CELE_F58E6.5, Major sperm protein, Caenorhabditis elegans

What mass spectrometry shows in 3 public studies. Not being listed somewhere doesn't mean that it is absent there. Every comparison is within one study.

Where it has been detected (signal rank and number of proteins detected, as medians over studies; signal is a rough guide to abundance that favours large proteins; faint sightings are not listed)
• whole organism — #3100 of 5300 (1 study)
• young adult — #3300 of 5400 (1 study)

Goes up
• 200 µg/mL silica nanoparticles vs water mock control — whole 4-day-old adult Caenorhabditis elegans EG1285 unc-47p::GFP GABAergic reporter worms — 2.9× (n=6)